## Arabidopsis thaliana At5g09550, Guanosine nucleotide diphosphate dissociation inhibitor At5g09550

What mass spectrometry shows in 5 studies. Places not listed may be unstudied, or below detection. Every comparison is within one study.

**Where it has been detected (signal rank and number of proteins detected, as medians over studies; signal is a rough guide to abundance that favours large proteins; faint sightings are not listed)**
- shoot; #860 of 6100 (2 studies, 660 to 1100)
- mature pollen; #1200 of 3700 (1 study)

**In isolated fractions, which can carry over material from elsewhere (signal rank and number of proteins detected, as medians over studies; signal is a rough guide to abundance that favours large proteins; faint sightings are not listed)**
- pollen, mitochondria; #200 of 880 (1 study)
- inflorescence, nuclei-enriched extract; #560 of 3200 (1 study)